== ninaE, Opsin Rh1, Drosophila melanogaster ==

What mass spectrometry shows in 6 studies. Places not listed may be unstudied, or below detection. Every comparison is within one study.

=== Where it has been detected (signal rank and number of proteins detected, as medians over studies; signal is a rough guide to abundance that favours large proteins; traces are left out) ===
* head	no. 130 of 4600 (4 studies, 120 to 160)
* whole body	no. 1600 of 3100 (1 study)

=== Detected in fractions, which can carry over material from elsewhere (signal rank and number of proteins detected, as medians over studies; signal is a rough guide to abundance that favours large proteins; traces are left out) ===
* brain, mitochondria	no. 430 of 2000 (1 study)